== mRpS21 Mitochondrial ribosomal protein S21, isoform A, Drosophila melanogaster [Q8I0J3] ==

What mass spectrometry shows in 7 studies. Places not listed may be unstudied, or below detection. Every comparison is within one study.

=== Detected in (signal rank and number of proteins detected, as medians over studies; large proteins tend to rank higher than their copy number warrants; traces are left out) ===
flight muscle | rank 1400 of 2200 (1 study)
head | rank 2200 of 5100 (2 studies, 1000 to 3400)
testis | rank 3700 of 5700 (1 study)
prepupa | rank 4400 of 6900 (1 study)

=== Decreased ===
dissected guts of adult male Drosophila melanogaster | P. entomophila infection (16 h) vs uninfected | 1.7× (n=5)
dissected guts of adult female Drosophila melanogaster | P. entomophila infection (16 h) vs uninfected | 1.7× (n=5)
indirect flight muscles of adult Drosophila melanogaster | salm knockdown vs wild type | 1.8× (n=2)

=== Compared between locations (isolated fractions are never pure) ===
Drosophila melanogaster | jump muscle vs flight muscle | 3× lower (n=2)